## Schizosaccharomyces pombe rsc58, Chromatin structure-remodeling complex subunit rsc58 [Q10412]

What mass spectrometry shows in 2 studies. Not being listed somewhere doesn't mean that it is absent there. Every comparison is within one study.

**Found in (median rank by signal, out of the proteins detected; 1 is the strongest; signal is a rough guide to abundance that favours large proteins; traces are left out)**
* cultured cells — #2300 of 3600 (1 study)

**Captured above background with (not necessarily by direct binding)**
* anti-GFP pull-downs from fission yeast cells; Hap2-GFP pull-down vs untagged control: quantified only in Hap2-GFP bait (n=3)
* anti-HA pull-downs from fission yeast cells; Ino80-3HA pull-down vs untagged control: quantified only in Ino80-HA bait (n=3)